## putative eukaryotic translation initiation factor (TGGT1_257350), Toxoplasma gondii

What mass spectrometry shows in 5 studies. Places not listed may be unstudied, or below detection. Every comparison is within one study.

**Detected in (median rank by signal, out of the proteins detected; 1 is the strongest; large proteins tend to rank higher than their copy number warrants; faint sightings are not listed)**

• tachyzoites | no. 600 of 4400 (3 studies, 580 to 680)
• cultured cells | no. 560 of 2600 (1 study)

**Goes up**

• cultured human cells; Toxoplasma gondii infection vs uninfected: quantified only in infected (n=6)

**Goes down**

• Toxoplasma gondii GT1 tachyzoites purified from infected human foreskin fibroblast cultures; iron depletion (deferoxamine) vs control: 1.5x (n=3)